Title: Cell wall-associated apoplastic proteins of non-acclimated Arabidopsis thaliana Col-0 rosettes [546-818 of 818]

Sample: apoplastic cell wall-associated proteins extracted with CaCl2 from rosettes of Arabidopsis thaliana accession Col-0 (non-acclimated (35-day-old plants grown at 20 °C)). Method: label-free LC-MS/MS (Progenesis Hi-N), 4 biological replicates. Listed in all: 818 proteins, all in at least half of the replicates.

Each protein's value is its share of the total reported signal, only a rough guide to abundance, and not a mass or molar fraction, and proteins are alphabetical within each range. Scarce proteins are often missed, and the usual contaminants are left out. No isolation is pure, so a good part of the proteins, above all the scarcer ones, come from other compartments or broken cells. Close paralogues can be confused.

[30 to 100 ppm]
Gene	Description	Annotated in
ACBP6	Acyl-CoA-binding domain-containing protein 6	cytoplasm and cell membrane
ACO3	Aconitate hydratase 3, mitochondrial	mitochondrion and cytoplasm
AHB2	Anaerobic nitrite reductase AHB2	cytoplasm and nucleus
APX1	L-ascorbate peroxidase 1, cytosolic	cytoplasm
APXS	L-ascorbate peroxidase S, chloroplastic/mitochondrial	mitochondrion and plastid
ASP3	Aspartate aminotransferase 3, chloroplastic	plastid and chloroplast
At1g01080	RNA-binding (RRM/RBD/RNP motifs) family protein	
At1g08110	Lactoylglutathione lyase	
AT1G10630.1	ADP-ribosylation factor A1F	
At1g23190	Probable phosphoglucomutase, cytoplasmic 1	cytoplasm
At1g30760	Monolignol oxidoreductase AtBBE-like 13	secreted and cell wall
At1g32060	Phosphoribulokinase, chloroplastic	plastid and chloroplast
At1g62780	unknown protein	
At1g70730	Probable phosphoglucomutase, cytoplasmic 2	cytoplasm
At2g33210	Chaperonin CPN60-like 1, mitochondrial	mitochondrion
At2g35410	RNA-binding (RRM/RBD/RNP motifs) family protein	
At3g11400	eukaryotic translation initiation factor 3G1	
At3g26380	Melibiase family protein	
At4g02290	Endoglucanase 17	secreted
At4g08520	Coatomer subunit zeta-3	cytoplasm and Golgi
At4g10480	Nascent polypeptide-associated complex subunit alpha-like protein 4	
AT4G17100.1		
At4g28780	GDSL esterase/lipase At4g28780	secreted
At5g02240	Uncharacterized protein At5g02240	
At5g08300	Succinate--CoA ligase [ADP-forming] subunit alpha-1, mitochondrial	mitochondrion
At5g12950	Putative glycosyl hydrolase of unknown function (DUF1680)	
At5g14590	Isocitrate dehydrogenase [NADP], chloroplastic/mitochondrial	plastid and chloroplast
At5g19240	Uncharacterized GPI-anchored protein At5g19240	cell membrane
At5g42720	Glycosyl hydrolase family 17 protein	
At5g44380	Berberine bridge enzyme-like 24	secreted and cell wall
At5g58330	Malate dehydrogenase [NADP], chloroplastic	plastid and chloroplast
BDX	Protein BIIDXI	secreted and cell wall
BGAL5	Beta-galactosidase 5	secreted and extracellular space
BTF3	Basic transcription factor 3	
CML14	Probable calcium-binding protein CML14	
CML27	Probable calcium-binding protein CML27	
CPN60	Chaperonin CPN60, mitochondrial	mitochondrion
CPN60B1	Chaperonin 60 subunit beta 1, chloroplastic	plastid and chloroplast
CRT1	Calreticulin-1	endoplasmic reticulum
CRT2	Calreticulin-2	endoplasmic reticulum
CSY4	Citrate synthase 4, mitochondrial	mitochondrion
CYCLASE2	Cyclase-like protein 2	secreted and extracellular space
CYN	Cyanate hydratase	
CYP19-4	Peptidyl-prolyl cis-trans isomerase CYP19-4	cytoplasm and membrane
CYSC1	Bifunctional L-3-cyanoalanine synthase/cysteine synthase C1, mitochondrial	mitochondrion
EARLI1	Lipid transfer protein EARLI 1	secreted and cell wall
EBM	Mannosylglycoprotein endo-beta-mannosidase	
EIF(ISO)4G1	Eukaryotic translation initiation factor isoform 4G-1	
EXL3	Protein EXORDIUM-like 3	secreted and extracellular space
GAD2	Glutamate decarboxylase 2	
GDI1	Guanosine nucleotide diphosphate dissociation inhibitor 1	
GDPD5	Glycerophosphodiester phosphodiesterase GDPD5	secreted and cell wall
GLL23	Inactive GDSL esterase/lipase-like protein 23	endoplasmic reticulum
GLN2	Glutamine synthetase, chloroplastic/mitochondrial	plastid and chloroplast
GLYK	D-glycerate 3-kinase, chloroplastic	plastid and chloroplast
GRF10	14-3-3-like protein GF14 epsilon	nucleus and cytoplasm
GRF6	14-3-3-like protein G-BOX factor 14 lambda	nucleus and cell membrane
GRXC2	Glutaredoxin-C2	cytoplasm
GSTF10	Glutathione S-transferase F10	cytoplasm and cytosol
GSTL2	Glutathione S-transferase L2, chloroplastic	plastid and chloroplast
GSTU20	Glutathione S-transferase U20	nucleus and cytoplasm
GULLO6	Probable L-gulonolactone oxidase 6	
HISN8	Histidinol dehydrogenase, chloroplastic	plastid and chloroplast
HO1	Heme oxygenase 1, chloroplastic	plastid and chloroplast
IMDH3	3-isopropylmalate dehydrogenase 3, chloroplastic	plastid and chloroplast
KIN1	Stress-induced protein KIN1	
LAC12	Laccase-12	secreted and extracellular space
LAP2	Leucine aminopeptidase 2, chloroplastic	plastid and chloroplast
LRX5	Leucine-rich repeat extensin-like protein 5	secreted and cell wall
MET1	Protein MET1, chloroplastic	plastid and chloroplast
NAD-ME1	NAD-dependent malic enzyme 1, mitochondrial	mitochondrion
NSP1	Thiohydroximate-O-sulfate sulfur/sulfate-lyase (nitrile-forming) NSP1	
PAA1	Proteasome subunit alpha type-6-A	cytoplasm and nucleus
PAB1	Proteasome subunit alpha type-2-A	cytoplasm and nucleus
PAB8	Polyadenylate-binding protein 8	cytoplasm and nucleus
PAC1	Proteasome subunit alpha type-4-A	cytoplasm and nucleus
PAP12	Fe(3+)-Zn(2+) purple acid phosphatase 12	secreted
PBF1	Proteasome subunit beta type-1	cytoplasm and nucleus
PBG1	Proteasome subunit beta type-4	cytoplasm and nucleus
PDF1B	Peptide deformylase 1B, chloroplastic/mitochondrial	plastid and chloroplast
PED1	3-ketoacyl-CoA thiolase 2, peroxisomal	peroxisome and glyoxysome
PER15	Peroxidase 15	secreted
PER37	Peroxidase 37	secreted and vacuole
PER53	Peroxidase 53	secreted
PGIC	Glucose-6-phosphate isomerase, cytosolic	cytoplasm
PGM2	Probable 2,3-bisphosphoglycerate-independent phosphoglycerate mutase 2	cytoplasm
PGMP	Phosphoglucomutase, chloroplastic	plastid and chloroplast
RPI3	Probable ribose-5-phosphate isomerase 3, chloroplastic	plastid and chloroplast
rpl14	Large ribosomal subunit protein uL14c	plastid and chloroplast
RPL3A	Large ribosomal subunit protein uL3c	plastid and chloroplast
RPL4	Large ribosomal subunit protein uL4c	plastid and chloroplast
RPSaA	Small ribosomal subunit protein uS2z	cytoplasm
SBT2.1	Subtilisin-like protease SBT2.1	secreted
SCPL48	Serine carboxypeptidase-like 48	secreted
SHM2	Serine hydroxymethyltransferase 2, mitochondrial	mitochondrion
SOX	Sulfite oxidase	peroxisome
SPDSYN1	Spermidine synthase 1	
TBL41	Protein trichome birefringence-like 41	membrane
TOC159	Translocase of chloroplast 159, chloroplastic	plastid and chloroplast
TRXM2	Thioredoxin M2, chloroplastic	plastid and chloroplast
TUFA	Elongation factor Tu, chloroplastic	plastid and chloroplast
UGP1	UTP--glucose-1-phosphate uridylyltransferase 1	cytoplasm
XTH31	Xyloglucan endotransglucosylase/hydrolase protein 31	secreted and cell wall
XYN1	Endo-1,4-beta-xylanase 1	secreted and cell wall
XYN3	Endo-1,4-beta-xylanase 3	
XYN5	Endo-1,4-beta-xylanase 5	

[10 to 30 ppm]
Symbol	Protein name	Annotated in
ACX4	Acyl-coenzyme A oxidase 4, peroxisomal	glyoxysome and peroxisome
ADK1	Adenosine kinase 1	
ALDH5F1	Succinate-semialdehyde dehydrogenase, mitochondrial	mitochondrion
ALEU	Thiol protease aleurain	vacuole
At1g29880	Glycine--tRNA ligase, mitochondrial 1	mitochondrion and cytoplasm
At1g33040	Nascent polypeptide-associated complex subunit alpha-like protein 5	
AT1G49670.1	ARP protein (REF)	
At1g56580	Protein of unknown function, DUF538	
At1g74010	Calcium-dependent phosphotriesterase superfamily protein	
At1g78460	SOUL heme-binding family protein	
At2g19940	Probable N-acetyl-gamma-glutamyl-phosphate reductase, chloroplastic	plastid and chloroplast
At2g26380	Leucine-rich repeat (LRR) family protein	
At2g32240	FUNCTIONS IN: molecular_function unknown	
AT2G34510.1	Protein of unknown function, DUF642	
At2g43610	Endochitinase At2g43610	
At3g02880	Probable inactive receptor kinase At3g02880	membrane
At3g12390	Nascent polypeptide-associated complex subunit alpha-like protein 1	
At3g56060	Glucose-methanol-choline (GMC) oxidoreductase family protein	
At3g58610	Ketol-acid reductoisomerase, chloroplastic	plastid and chloroplast
At4g22470	protease inhibitor/seed storage/lipid transfer protein (LTP) family protein	
At4g29700	Alkaline-phosphatase-like family protein	
At4g33550	Bifunctional inhibitor/lipid-transfer protein/seed storage 2S albumin superfamily protein	
At4g36195	Serine carboxypeptidase S28 family protein	
At5g04885	Glycosyl hydrolase family protein	
AT5G13420.1	Aldolase-type TIM barrel family protein	
At5g19510	Elongation factor 1-beta 2	
AT5G48430.1	Eukaryotic aspartyl protease family protein	
At5g53850	Probable bifunctional methylthioribulose-1-phosphate dehydratase/enolase-phosphatase E1	
At5g55450	Bifunctional inhibitor/lipid-transfer protein/seed storage 2S albumin superfamily protein	
At5g57330	Galactose mutarotase-like superfamily protein	
AT5G62360.1	Plant invertase/pectin methylesterase inhibitor superfamily protein	
BAM5	Beta-amylase 5	cytoplasm
BCA2	Beta carbonic anhydrase 2, chloroplastic	plastid and chloroplast
BIP1	Heat shock 70 kDa protein BIP1	endoplasmic reticulum and nucleus
CHI1	Chalcone--flavanone isomerase 1	
CHI3	Probable chalcone--flavanone isomerase 3	
CHS	Chalcone synthase	
COR47	Dehydrin COR47	
CYP19-2	Peptidyl-prolyl cis-trans isomerase CYP19-2	cytoplasm
CYP20-1	Peptidyl-prolyl cis-trans isomerase CYP20-1	endoplasmic reticulum and secreted
DHAR3	Glutathione S-transferase DHAR3, chloroplastic	plastid and chloroplast
DHDPS2	4-hydroxy-tetrahydrodipicolinate synthase 2, chloroplastic	plastid and chloroplast
DXR	1-deoxy-D-xylulose 5-phosphate reductoisomerase, chloroplastic	plastid and chloroplast
ERD10	Dehydrin ERD10	
ESP	N-(sulfonatooxy)alkenimidothioic acid sulfate-lyase (epithionitrile-forming)	cytoplasm and nucleus
EXL5	Protein EXORDIUM-like 5	secreted and extracellular space
EXPA16	Expansin-A16	secreted and cell wall
EXPA4	Expansin-A4	secreted and cell wall
FER1	Ferritin-1, chloroplastic	plastid and chloroplast
FER3	Ferritin-3, chloroplastic	plastid and chloroplast
FER4	Ferritin-4, chloroplastic	plastid and chloroplast
GDI2	Guanosine nucleotide diphosphate dissociation inhibitor 2	
GLYR1	Glyoxylate/succinic semialdehyde reductase 1	cytoplasm and cytosol
GRP3S	Glycine-rich protein 3 short isoform	secreted and extracellular space
GSH1	Glutamate--cysteine ligase, chloroplastic	plastid and chloroplast
HCF136	Photosystem II stability/assembly factor HCF136, chloroplastic	plastid and chloroplast
HSP90-1	Heat shock protein 90-1	cytoplasm
HSP90-7	Endoplasmin homolog	endoplasmic reticulum
IF3-4	Translation initiation factor IF3-4, chloroplastic	plastid and chloroplast
MAP1B	Methionine aminopeptidase 1B, chloroplastic	plastid and chloroplast
OOP	Organellar oligopeptidase A, chloroplastic/mitochondrial	mitochondrion and plastid
PATL2	Patellin-2	membrane and cytoplasm
PER33	Peroxidase 33	secreted and vacuole
PER4	Peroxidase 4	secreted
PER45	Peroxidase 45	secreted
PER51	Peroxidase 51	secreted
PER59	Peroxidase 59	secreted
PGM1	2,3-bisphosphoglycerate-independent phosphoglycerate mutase 1	cytoplasm
PME17	Probable pectinesterase/pectinesterase inhibitor 17	secreted and cell wall
PMEI7	Pectinesterase inhibitor 7	secreted and extracellular space
PNSL5	Photosynthetic NDH subunit of lumenal location 5, chloroplastic	plastid and chloroplast
POP2	Gamma-aminobutyrate transaminase POP2, mitochondrial	mitochondrion
PPD1	PsbP domain-containing protein 1, chloroplastic	plastid and chloroplast
PREP1	Presequence protease 1, chloroplastic/mitochondrial	plastid and chloroplast
PRF1	Profilin-1	cytoplasm and cytoskeleton
PSB27-1	Photosystem II repair protein PSB27-H1, chloroplastic	plastid and chloroplast
RCA	Ribulose bisphosphate carboxylase/oxygenase activase, chloroplastic	plastid and chloroplast
RD21A	Cysteine proteinase RD21A	vacuole and Golgi
RD29A	Low-temperature-induced 78 kDa protein	cytoplasm
RFNR1	Ferredoxin--NADP reductase, root isozyme 1, chloroplastic	plastid and chloroplast
RPL21	Large ribosomal subunit protein bL21c	plastid and chloroplast
RPP2A	Large ribosomal subunit protein P2z	
RPS14A	Small ribosomal subunit protein uS11z	cytoplasm
SAL1	3'(2'),5'-bisphosphate nucleotidase 1	
SBP2	Selenium-binding protein 2	
SBT2.3	Subtilisin-like protease SBT2.3	secreted
SBT5.6	Subtilisin-like protease SBT5.6	secreted
SHM3	Serine hydroxymethyltransferase 3, chloroplastic	plastid and chloroplast
THFS	Formate--tetrahydrofolate ligase	
THRRS	Threonine--tRNA ligase, mitochondrial 1	mitochondrion and cytoplasm
TIF4A-2	Eukaryotic initiation factor 4A-2	cytoplasm
TIG	Trigger factor-like protein TIG, Chloroplastic	plastid and chloroplast
TRX5	Thioredoxin H5	cytoplasm
UGP2	UTP--glucose-1-phosphate uridylyltransferase 2	cytoplasm
WHY3	Single-stranded DNA-binding protein WHY3, chloroplastic	plastid and chloroplast
XTH22	Xyloglucan endotransglucosylase/hydrolase protein 22	secreted and cell wall
XYLA	Xylose isomerase	

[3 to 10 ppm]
Gene	Description	Annotated in
ACO2	Aconitate hydratase 2, mitochondrial	mitochondrion
AGM1	Arabinogalactan O-methyltransferase 1	Golgi
AGT2	Alanine--glyoxylate aminotransferase 2 homolog 1, mitochondrial	mitochondrion
AHB1	Anaerobic nitrite reductase AHB1	cytoplasm and nucleus
APS2	ATP sulfurylase 2	plastid and chloroplast
At1g09640	Probable elongation factor 1-gamma 1	
At1g57720	Probable elongation factor 1-gamma 2	
At2g30695	FUNCTIONS IN: molecular_function unknown	
At2g37660	Uncharacterized protein At2g37660, chloroplastic	plastid and chloroplast
At2g39710	Eukaryotic aspartyl protease family protein	
At3g49470	Nascent polypeptide-associated complex subunit alpha-like protein 2	
At4g01985	unknown protein	
At4g02530	Thylakoid lumenal 16.5 kDa protein, chloroplastic	plastid and chloroplast
At5g14260	Rubisco methyltransferase family protein	
At5g23250	Succinate--CoA ligase [ADP-forming] subunit alpha-2, mitochondrial	mitochondrion
At5g61250	Heparanase-like protein 2	lysosome and secreted
ATPC1	ATP synthase gamma chain 1, chloroplastic	plastid and chloroplast
CLPB3	Chaperone protein ClpB3, chloroplastic	plastid and chloroplast
CTL1	Chitinase-like protein 1	secreted
FAB2	Stearoyl-[acyl-carrier-protein] 9-desaturase 7, chloroplastic	plastid and chloroplast
GSTF9	Glutathione S-transferase F9	cytoplasm and cytosol
GULLO3	L-gulonolactone oxidase 3	vacuole
HSP70-10	Heat shock 70 kDa protein 10, mitochondrial	mitochondrion
HSP70-17	Heat shock 70 kDa protein 17	endoplasmic reticulum
HSP70-3	Heat shock 70 kDa protein 3	cytoplasm and nucleus
MSR4	Peptide methionine sulfoxide reductase A4, chloroplastic	plastid and chloroplast
PAF1	Proteasome subunit alpha type-1-A	cytoplasm and nucleus
PDH2	Pyruvate dehydrogenase E1 component subunit beta-1, mitochondrial	mitochondrion
PDIL1-1	Protein disulfide isomerase-like 1-1	endoplasmic reticulum and vacuole
PDIL1-2	Protein disulfide isomerase-like 1-2	endoplasmic reticulum
PER22	Peroxidase 22	secreted and vacuole
PER42	Peroxidase 42	secreted
PPC1	Phosphoenolpyruvate carboxylase 1	cytoplasm
PPD4	PsbP domain-containing protein 4, chloroplastic	plastid and chloroplast
RCCR	Red chlorophyll catabolite reductase, chloroplastic	plastid and chloroplast
RGGB	RGG repeats nuclear RNA binding protein B	nucleus and cytoplasm
RH26	DEAD-box ATP-dependent RNA helicase 26	
RPL12B	Large ribosomal subunit protein uL11y	
RPL15	Large ribosomal subunit protein uL15c	plastid and chloroplast
RPL5A	Large ribosomal subunit protein uL18z	cytoplasm and nucleus
RPL7B	Large ribosomal subunit protein uL30y	
RPL8A	Large ribosomal subunit protein uL2z	cytoplasm
RPS1	Small ribosomal subunit protein bS1c	plastid and chloroplast
UP3	Stress-response A/B barrel domain-containing protein UP3	peroxisome
VHA-B3	V-type proton ATPase subunit B3	vacuole
XTH32	Probable xyloglucan endotransglucosylase/hydrolase protein 32	secreted and cell wall

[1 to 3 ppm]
Symbol	Protein	Annotated in
At1g30700	Berberine bridge enzyme-like 8	secreted and cell wall
At1g73180	Eukaryotic translation initiation factor eIF2A family protein	
CYP19-3	Peptidyl-prolyl cis-trans isomerase CYP19-3	cytoplasm
GSTF8	Glutathione S-transferase F8, chloroplastic	plastid and chloroplast
HSP70-4	Heat shock 70 kDa protein 4	cytoplasm and cytosol
NEET	CDGSH iron-sulfur domain-containing protein NEET	plastid and chloroplast
PBA1	Proteasome subunit beta type-6	cytoplasm and nucleus
PME12	Probable pectinesterase/pectinesterase inhibitor 12	secreted and cell wall
RPL5	Large ribosomal subunit protein uL5c	plastid and chloroplast
rps4	Small ribosomal subunit protein uS4c	plastid and chloroplast
TSN2	Ribonuclease TUDOR 2	cytoplasm and perinuclear region
XTH18	Probable xyloglucan endotransglucosylase/hydrolase protein 18	secreted and cell wall
YchF1	Obg-like ATPase 1	cytoplasm and cytosol

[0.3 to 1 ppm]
Gene	Description	Annotated in
At2g07698	ATPase, F1 complex, alpha subunit protein	
At2g30620	Histone H1.2	nucleus and chromosome
At2g32850	Protein kinase superfamily protein	
CYP37	Peptidyl-prolyl cis-trans isomerase CYP37, chloroplastic	plastid and chloroplast
GSTF2	Glutathione S-transferase F2	cytoplasm and cytosol
PDIL2-1	Protein disulfide-isomerase like 2-1	endoplasmic reticulum
RPL1	Large ribosomal subunit protein uL1c	plastid and chloroplast
RPS17	Small ribosomal subunit protein uS17c	plastid and chloroplast
XTH19	Xyloglucan endotransglucosylase/hydrolase protein 19	secreted and cell wall

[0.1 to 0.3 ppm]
Gene	Description
RPS9B	Small ribosomal subunit protein uS4z

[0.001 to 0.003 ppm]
Gene name	Protein name	Annotated in
HSP70-5	Heat shock 70 kDa protein 5	cytoplasm